## Superoxide dismutase (ZMO1060), Zymomonas mobilis

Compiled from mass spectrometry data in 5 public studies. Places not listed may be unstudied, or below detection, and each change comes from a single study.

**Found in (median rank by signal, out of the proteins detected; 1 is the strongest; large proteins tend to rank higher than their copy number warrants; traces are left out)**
cultured cells  no. 350 of 1500 (5 studies, 110 to 630)

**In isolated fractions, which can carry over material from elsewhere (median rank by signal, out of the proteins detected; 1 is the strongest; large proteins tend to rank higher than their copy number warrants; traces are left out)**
cultured cells, culture medium  no. 260 of 1200 (1 study)

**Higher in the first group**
oxygen exposure for 15 min vs anaerobic time zero, in Zymomonas mobilis ZM4 cultures in minimal glucose medium: 2.1× (n=3)
oxygen exposure for 30 min vs anaerobic time zero, in Zymomonas mobilis ZM4 cultures in minimal glucose medium: 2.3× (n=3)
oxygen exposure for 60 min vs anaerobic time zero, in Zymomonas mobilis ZM4 cultures in minimal glucose medium: 2.3× (n=3)
oxygen exposure for 120 min vs anaerobic time zero, in Zymomonas mobilis ZM4 cultures in minimal glucose medium: 2.1× (n=3)
cellobiose-adapted growth vs glucose growth, in cell pellets of Zymomonas mobilis ZM4 expressing Caulobacter crescentus glycosyl hydrolase GH3: 2.7× (n=3)
cellobiose-adapted growth vs glucose growth, in extracellular fraction (culture supernatant) of Zymomonas mobilis ZM4 expressing Caulobacter crescentus glycosyl hydrolase GH3: 2.8× (n=3)
aerobic vs anaerobic growth, rich medium, growth phase, in Zymomonas mobilis ZM4 cells grown in rich medium with glucose: 3.8× (n=3)
aerobic vs anaerobic growth, rich medium, stationary phase, in Zymomonas mobilis ZM4 cells grown in rich medium with glucose: 3.5× (n=3)
6 h vs first sample during ammonium-limited shift to N2 fixation, in anaerobic minimal-medium cultures of Zymomonas mobilis ZM4 grown on glucose: 2.7× (n=3)
25% hydrolysate vs minimal medium, in Zymomonas mobilis ZM4 cultures grown anaerobically: 1.6× (n=3)
100% hydrolysate vs minimal medium, in Zymomonas mobilis ZM4 cultures grown anaerobically: 2.3× (n=3)
0.1 M isobutanol vs untreated minimal medium, in Zymomonas mobilis ZM4 cultures grown anaerobically: 1.9× (n=4)
0.15 M isobutanol vs untreated minimal medium, in Zymomonas mobilis ZM4 cultures grown anaerobically: 2.8× (n=4)

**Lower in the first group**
minimal vs rich medium, anaerobic, growth phase, in Zymomonas mobilis ZM4 cells grown in minimal medium with glucose vs Zymomonas mobilis ZM4 cells grown in rich medium with glucose: 1.9× (n=3)
minimal vs rich medium, anaerobic, stationary phase, in Zymomonas mobilis ZM4 cells grown in minimal medium with glucose vs Zymomonas mobilis ZM4 cells grown in rich medium with glucose: 2.9× (n=3)